**Homo sapiens FHIP2A, FHF complex subunit HOOK interacting protein 2A (entries 1 to 223 of 447)**

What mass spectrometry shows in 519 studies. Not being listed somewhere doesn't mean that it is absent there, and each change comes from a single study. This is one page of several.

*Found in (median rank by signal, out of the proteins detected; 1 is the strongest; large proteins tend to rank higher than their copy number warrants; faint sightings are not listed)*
  NCI-H929 cells | #1000 of 8500 (1 study)
  hTERT RPE-1 cells | #1000 of 7100 (3 studies, 970 to 1500)
  blood | #710 of 3400 (1 study)
  cervical squamous cell carcinoma cells | #1200 of 6300 (1 study)
  HFFF-TERT fibroblasts (Homo sapiens with Vaccinia virus) | #1500 of 6900 (2 studies, 1000 to 1900)
  pancreatic stellate cells | #1200 of 4200 (1 study)
  HFFF-TERT fibroblasts | #1500 of 6900 (2 studies, 1000 to 2100)
  JJN-3 cells | #1800 of 8400 (1 study)
  NCI-H1568 cells | #1700 of 7200 (1 study)
  Panc 10.05 cells | #1600 of 5500 (1 study)
  MRC-5 cells (Homo sapiens with Simian adenovirus Y25 with Severe acute respiratory syndrome coronavirus 2) | #1600 of 5900 (1 study)
  A-498 cells | #1800 of 7400 (1 study)
  placenta barrier model | #1900 of 7000 (1 study)
  SK-BR-3 cells | #1700 of 5600 (1 study)
  blood platelets | #1200 of 2600 (4 studies, 460 to 1300)
  platelets | #1400 of 3500 (5 studies, 1000 to 1700)
  dermal microvascular endothelial cells | #1900 of 6500 (1 study)
  NCI-H1975 cells | #2100 of 7900 (1 study)
  Jurkat cells | #1900 of 6300 (16 studies, middle half 1600 to 2500)
  mesangial cells | #2000 of 6800 (1 study)
  fibroblasts (Homo sapiens with human cytomegalovirus) | #2000 of 6600 (1 study)
  jejunal enterocytes | #1900 of 6200 (1 study)
  RPE1 cells | #1700 of 4600 (3 studies, 1300 to 1800)
  bone marrow mesenchymal stem cells | #1900 of 5500 (2 studies, 240 to 3500)
  monocyte-derived macrophages | #1900 of 5800 (2 studies, 240 to 3600)
  BJ-5ta cells | #2000 of 6400 (1 study)
  BJ fibroblasts | #1300 of 2500 (1 study)
  ARPE-19 cells | #2300 of 8300 (1 study)
  articular chondrocytes | #2200 of 7200 (1 study)
  SCaBER cells | #1900 of 5400 (1 study)
  mesenchymal stem cells | #2200 of 6900 (2 studies, 1400 to 2900)
  kidney tubular epithelial cells | #2500 of 9200 (1 study)
  PANC-1 cells | #2300 of 7200 (4 studies, 1500 to 3500)
  organotypic epidermis | #2200 of 6700 (1 study)
  MDA-MB-231-LM2 cells | #2000 of 5600 (1 study)
  blood neutrophils | #1700 of 4000 (6 studies, 1400 to 2300)
  HFFF-TERT fibroblasts (Homo sapiens with human cytomegalovirus) | #2100 of 5800 (1 study)
  pancreatic duct-like organoids | #1700 of 3900 (1 study)
  liver endothelial cells | #2500 of 8400 (1 study)
  TEX cells | #2300 of 6800 (1 study)
  bone marrow stromal stem cells | #1700 of 3700 (1 study)
  MRC-5 cells | #1900 of 4700 (2 studies, 1800 to 2000)
  liver sinusoidal endothelial cells | #2300 of 6800 (1 study)
  1321N1 cells | #3000 of 11000 (1 study)
  cultured breast cell line | #2400 of 6900 (1 study)
  IMR-90 cells | #2500 of 7500 (1 study)
  BLM cells | #2500 of 7700 (1 study)
  MOLT-4 cells | #2200 of 5600 (2 studies, 2000 to 2400)
  lymphoma cell lines | #2800 of 9100 (1 study)
  MCF10A cells | #2500 of 7300 (4 studies, 1800 to 4200)
  T-ALL cells | #2500 of 7500 (1 study)
  gingival fibroblasts (Homo sapiens with Human alphaherpesvirus 1) | #2100 of 5200 (1 study)
  A549 cells (Homo sapiens with Influenza B virus) | #2100 of 5300 (1 study)
  osteoblasts | #2500 of 7100 (1 study)
  cancer-associated fibroblasts | #2400 of 6700 (2 studies, 2100 to 2700)
  SaOS-2 cells | #2500 of 7000 (1 study)
  SK-MEL-147 cells | #2700 of 8000 (1 study)
  aortic endothelial cells | #2800 of 8600 (1 study)
  blood outgrowth endothelial cells | #2800 of 8300 (1 study)
  fibroblasts | #2600 of 7000 (4 studies, 2500 to 3900)
  low-grade serous ovarian cancer cells | #1800 of 3400 (1 study)
  fibroblasts (Homo sapiens with Murine respirovirus) | #2600 of 7300 (1 study)
  dermal lymphatic endothelial cells | #2100 of 4600 (1 study)
  bone marrow mesenchymal progenitor cells | #1800 of 3500 (1 study)
  MEL202 R625G-DEG cells | #2800 of 7900 (1 study)
  testis | #2400 of 5700 (1 study)
  HFFF-TERT fibroblasts (Homo sapiens with Human betaherpesvirus 5) | #2600 of 7000 (2 studies, 1700 to 3600)
  T cells | #2000 of 4200 (2 studies, 1700 to 2400)
  kidney endothelial cells | #2900 of 8500 (1 study)
  LNCaP cells | #2500 of 6300 (5 studies, 1400 to 2900)
  A431 cells | #2800 of 7900 (1 study)
  brain endothelial cells | #2900 of 8500 (1 study)
  lung endothelial cells | #2900 of 8500 (1 study)
  Kasumi-1 cells | #2300 of 5000 (2 studies, 1700 to 2800)
  synovial fibroblasts | #2500 of 6000 (1 study)
  bone marrow mesenchymal stromal cells | #2400 of 5800 (1 study)
  mobilized peripheral blood CD34+ cells | #2900 of 8300 (1 study)
  OPM-2 cells | #2900 of 8100 (1 study)
  HMy2.C1R cells | #2800 of 7700 (1 study)
  SGBS preadipocytes | #1700 of 2600 (1 study)
  hepatic stellate cells | #2600 of 6400 (1 study)
  dermal fibroblasts | #2500 of 5800 (7 studies, 1900 to 3400)
  SNU-C5 cells (Homo sapiens with Escherichia coli) | #3100 of 9100 (1 study)
  cardiac endothelial cells | #3000 of 8400 (1 study)
  HFF-1 cells (Homo sapiens with Monkeypox virus) | #1800 of 3000 (1 study)
  EA.hy926 cells | #2900 of 7900 (2 studies, 2900 to 3000)
  UPMM2 cells | #1800 of 3000 (1 study)
  neutrophils | #1900 of 3200 (3 studies, 1700 to 2200)
  LOUCY cells | #2000 of 3600 (1 study)
  SNU-C5 cells | #3000 of 8000 (1 study)
  OMM2.5 cells | #1900 of 3400 (1 study)
  LM2 cells | #2900 of 7400 (1 study)
  umbilical vein endothelial cells | #2600 of 5900 (3 studies, 70 to 3200)
  endothelial cells | #2200 of 4300 (1 study)
  HUVEC | #2700 of 6500 (5 studies, 2200 to 4000)
  U-937 cells | #2700 of 6400 (3 studies, 2600 to 3700)
  1BR3-hTERT cells | #2900 of 7400 (1 study)
  colon | #2300 of 4500 (2 studies, 1700 to 2900)
  TIG-3 cells | #2800 of 6700 (1 study)
  MNT-1 cells | #2600 of 5800 (2 studies, 2200 to 3000)
  mature monocyte-derived dendritic cells | #2100 of 3800 (1 study)
  ovarian clear cell carcinoma cells | #2700 of 6100 (1 study)
  endothelial colony forming cells | #3100 of 8300 (1 study)
  THP-1 macrophages | #2700 of 6300 (2 studies, 2500 to 3000)
  RS4;11 cells | #2600 of 5800 (1 study)
  MFM223 and MDA-MB-231 cells | #2900 of 6900 (1 study)
  HFF-1 cells | #2400 of 4700 (4 studies, 1200 to 2600)
  AML blasts | #2600 of 5800 (2 studies, 1800 to 3400)
  hepatocyte spheroids | #2100 of 3700 (1 study)
  LNCaP AI cells | #2900 of 6700 (1 study)
  SK-MEL-28 cells | #3600 of 11000 (1 study)
  nasal mucosa | #2200 of 4000 (1 study)
  peripheral blood mononuclear cells | #2800 of 6100 (4 studies, 1800 to 2900)
  dental pulp stem cells | #2300 of 4400 (1 study)
  pelvis bone marrow | #2600 of 5500 (1 study)
  UPMM3 cells | #2000 of 3200 (1 study)
  HFFF2 cells | #2900 of 6700 (1 study)
  SeAx cells | #2100 of 3500 (1 study)
  synovial membrane | #3000 of 7000 (1 study)
  MDA-MB-231 cells | #2700 of 5700 (19 studies, middle half 2200 to 3300)
  cardiac organoids | #2100 of 3400 (1 study)
  meibomian gland carcinoma cells | #2200 of 3800 (1 study)
  esophagus | #2200 of 3800 (2 studies, 1100 to 3400)
  HCCLM3 cells | #2700 of 5800 (1 study)
  SK-MEL-2 cells | #2900 of 6600 (1 study)
  K029A cells | #2900 of 6600 (1 study)
  lung | #3400 of 8800 (3 studies, 3100 to 4600)
  memory T cells | #2700 of 5500 (1 study)
  cultured adipocytes | #2800 of 6000 (1 study)
  prefrontal cortex | #3300 of 8500 (1 study)
  HT-1080 cells | #3300 of 8200 (3 studies, 2800 to 4700)
  skeletal muscle myotubes | #2100 of 3300 (1 study)
  lentoid bodies | #3400 of 8700 (1 study)
  cholangiocytes | #3100 of 7500 (1 study)
  MelJuSo cells | #3000 of 6700 (1 study)
  jejunal mucosa | #2900 of 6400 (1 study)
  MM.1S cells | #3000 of 6800 (5 studies, 1900 to 3900)
  foreskin fibroblasts | #3100 of 7200 (1 study)
  skin fibroblasts | #2300 of 3800 (4 studies, 1800 to 2600)
  prostate tumor orthograft (Homo sapiens with Mus musculus) | #2000 of 3000 (1 study)
  vertebra bone marrow | #2700 of 5400 (1 study)
  CCRF-CEM cells | #2200 of 3600 (1 study)
  MCF-7 cells | #3100 of 7000 (14 studies, middle half 2600 to 4100)
  HSB-2 cells | #2100 of 3300 (1 study)
  iPSC-derived neural cells | #3400 of 8300 (1 study)
  monocyte-derived mature dendritic cells (Homo sapiens with Human alphaherpesvirus 2) | #2300 of 3800 (1 study)
  granulosa cells | #2700 of 5200 (2 studies, 2600 to 2800)
  HFF-1 cells (Homo sapiens with Human betaherpesvirus 5) | #2700 of 5100 (1 study)
  Hs 578T cells | #2800 of 5600 (2 studies, 2500 to 3100)
  cultured cancer cells | #3400 of 8300 (1 study)
  THP-1 macrophages (Homo sapiens with Vaccinia virus) | #3200 of 7200 (1 study)
  breast tumor | #3100 of 6700 (1 study)
  PEER cells | #2200 of 3400 (1 study)
  trophectoderm-like cells | #3500 of 8600 (1 study)
  T47D cells | #3000 of 6200 (2 studies, 2400 to 3500)
  coronary artery smooth muscle cells | #2300 of 3600 (2 studies, 2200 to 2300)
  KGN cells | #2400 of 4100 (3 studies, 1900 to 2500)
  iPSC-derived cardioids | #2600 of 4600 (1 study)
  MV4-11 cells | #3200 of 7000 (4 studies, 1800 to 4400)
  pancreas | #3000 of 6200 (3 studies, 1100 to 4300)
  U1 cells (Homo sapiens with Human immunodeficiency virus 1) | #3100 of 6400 (1 study)
  lung microvascular endothelial cells | #2600 of 4600 (1 study)
  leukemic stem/progenitor cells | #3400 of 7800 (1 study)
  white matter | #3200 of 6900 (1 study)
  A549-hACE2 cells (Homo sapiens with Severe acute respiratory syndrome coronavirus 2) | #3100 of 6700 (1 study)
  adipocytes | #2100 of 3000 (1 study)
  glioblastoma cells | #3600 of 8700 (2 studies, 2700 to 4500)
  SEM cells | #3500 of 8100 (1 study)
  A549-hACE2 cells | #3200 of 6700 (1 study)
  retinal pigment epithelium | #3300 of 7100 (1 study)
  KARPAS-45 cells | #2200 of 3400 (1 study)
  lung tumor | #3100 of 6600 (3 studies, 2800 to 4300)
  LP-1 cells | #3500 of 8100 (1 study)
  HFFF2 cells (Homo sapiens with Human betaherpesvirus 5) | #3200 of 6800 (1 study)
  LS1034 cells | #3500 of 7900 (1 study)
  peripheral blood leukemia cells | #3000 of 5700 (2 studies, 2800 to 3100)
  DLD-1 cells | #3700 of 8900 (3 studies, 3700 to 4900)
  monocyte-derived mature dendritic cells | #2500 of 3900 (1 study)
  D283 Med cells | #3900 of 9600 (1 study)
  iPSC-derived neuronal cells | #3400 of 7600 (1 study)
  A549 cells (Homo sapiens with Influenza A virus) | #3700 of 8600 (3 studies, 3000 to 3700)
  HPB-ALL cells | #2200 of 3200 (1 study)
  Flp-In T-REx 293 cells | #3600 of 8300 (1 study)
  mature monocyte-derived dendritic cells (Homo sapiens with human herpesvirus 1) | #2400 of 3800 (1 study)
  skull | #2600 of 4200 (2 studies, 2100 to 3100)
  LS180 cells | #4200 of 11000 (1 study)
  CA1 region of hippocampus | #2900 of 5300 (1 study)
  ovarian tumor | #3400 of 7300 (3 studies, 3000 to 4400)
  iPSC-derived neurons | #3300 of 6600 (3 studies, 2900 to 3800)
  breast | #3400 of 7300 (1 study)
  KG-1a cells | #3100 of 6000 (1 study)
  brain organoids (Homo sapiens with Oropouche virus) | #2900 of 5200 (1 study)
  liver | #2800 of 4900 (13 studies, middle half 2600 to 3200)
  embryoid bodies | #2800 of 4700 (1 study)
  mammary epithelial and breast cancer cell lines | #2700 of 4300 (1 study)
  A549 cells (Homo sapiens with Simian adenovirus Y25 with Severe acute respiratory syndrome coronavirus 2) | #3300 of 6400 (1 study)
  brain microvascular endothelial cells | #3100 of 5900 (2 studies, 2200 to 4100)
  limbal epithelial stem cells | #2600 of 4100 (1 study)
  dentate gyrus | #2900 of 4900 (1 study)
  ME-1 cells | #3100 of 5800 (1 study)
  HaCaT cells | #3900 of 9000 (2 studies, 3500 to 4300)
  BT-549 cells | #3400 of 7000 (3 studies, 3000 to 4700)
  LX-2 cells | #3500 of 7300 (2 studies, 2900 to 4100)
  A549 cells (Homo sapiens with Severe acute respiratory syndrome coronavirus 2) | #3200 of 6000 (2 studies)
  AC16 cells | #3300 of 6500 (2 studies, 3000 to 3700)
  A375 cells | #3400 of 6800 (7 studies, 2600 to 5000)
  U-87 MG cells | #3600 of 7400 (1 study)
  A549 cells | #3600 of 7300 (17 studies, middle half 3400 to 4100)
  CD4+CCR6+ T cells | #2900 of 5000 (1 study)
  T24 cells | #3700 of 7700 (2 studies, 3500 to 3900)
  pancreatic tumor | #3800 of 8200 (2 studies, 3700 to 3900)
  CD34+ hematopoietic stem/progenitor cells | #3500 of 7000 (1 study)
  urothelial cells (Homo sapiens with BK polyomavirus) | #3600 of 7500 (1 study)
  myotubes | #2900 of 4800 (1 study)
  U2OS cells | #3600 of 7400 (7 studies, 2200 to 5200)
  hippocampus | #2900 of 4700 (2 studies, 2800 to 3100)
  CD4+ T cells | #3700 of 7700 (2 studies, 2100 to 5300)
  MDA-MB-468 cells | #3500 of 6700 (3 studies, 2200 to 4700)
  carotid atherosclerotic plaque | #2800 of 4400 (1 study)
  exocrine pancreas | #3500 of 6700 (1 study)
  iPSC-derived dopaminergic neurons | #4000 of 8800 (1 study)
  aortic smooth muscle cells | #3100 of 5300 (1 study)
  SD-1 cells | #3300 of 5700 (1 study)